**COL6A5 – Collagen type VI alpha 5 chain, Bos taurus**

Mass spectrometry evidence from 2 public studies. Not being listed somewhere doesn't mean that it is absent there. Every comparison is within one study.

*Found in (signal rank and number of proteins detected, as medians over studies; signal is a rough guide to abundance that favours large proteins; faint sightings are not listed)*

• rumen epithelium  #1600 of 3000 (1 study)

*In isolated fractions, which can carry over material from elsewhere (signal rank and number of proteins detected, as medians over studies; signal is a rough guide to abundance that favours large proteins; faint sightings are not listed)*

• oviduct, decellularized extracellular matrix  #610 of 2500 (1 study)

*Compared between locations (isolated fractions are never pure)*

• endometrium vs oviduct — Bos taurus decellularized extracellular matrix — 6.7× lower (n=10)